== Serine carboxypeptidase-like 28 (SCPL28), Arabidopsis thaliana ==

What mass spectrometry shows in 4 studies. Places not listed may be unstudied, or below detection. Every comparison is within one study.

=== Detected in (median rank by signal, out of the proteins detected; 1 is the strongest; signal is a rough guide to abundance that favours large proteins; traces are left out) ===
- root; #2600 of 7100 (4 studies, 2100 to 3400)

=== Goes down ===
- 10 mM KNO3 vs 1 mM KNO3, in Col-0 wild type — roots of 11-day-old Arabidopsis thaliana seedlings — 1.7× (n=4)
- 10 mM KNO3 vs 1 mM KNO3, in anac mutant — roots of 11-day-old Arabidopsis thaliana seedlings — 1.7× (n=3)